## SLC2A1 (Solute carrier family 2 member 1) in Canis lupus [F1PWN2]

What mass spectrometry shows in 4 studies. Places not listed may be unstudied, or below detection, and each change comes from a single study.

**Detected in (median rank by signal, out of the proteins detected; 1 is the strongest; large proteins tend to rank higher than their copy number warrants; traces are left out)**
endothelial colony-forming cells [rank 1700 of 7200 (1 study)]

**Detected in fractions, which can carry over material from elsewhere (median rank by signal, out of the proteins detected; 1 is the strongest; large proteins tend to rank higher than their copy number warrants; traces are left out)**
dog uterine stromal cells, extracellular vesicles [rank 170 of 2200 (1 study)]

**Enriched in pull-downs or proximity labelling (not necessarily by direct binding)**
OSBP-TurboID vs wild-type cells without TurboID, in streptavidin pull-downs from canine MDCK cells stably expressing OSBP-TurboID-HA vs streptavidin pull-downs from wild-type canine MDCK cells without TurboID: 5.3-fold (n=3)
claudin 1 pull-down vs GFP alone, in anti-GFP pull-downs from MDCK-C7 cells expressing tagged human claudins or GFP: 4-fold (n=4)
claudin 10b pull-down vs GFP alone, in anti-GFP pull-downs from MDCK-C7 cells expressing tagged human claudins or GFP: 4.3-fold (n=4)
claudin 11 pull-down vs GFP alone, in anti-GFP pull-downs from MDCK-C7 cells expressing tagged human claudins or GFP: 2.5-fold (n=4)
claudin 12 pull-down vs GFP alone, in anti-GFP pull-downs from MDCK-C7 cells expressing tagged human claudins or GFP: 4.4-fold (n=4); this study has 9 more such comparisons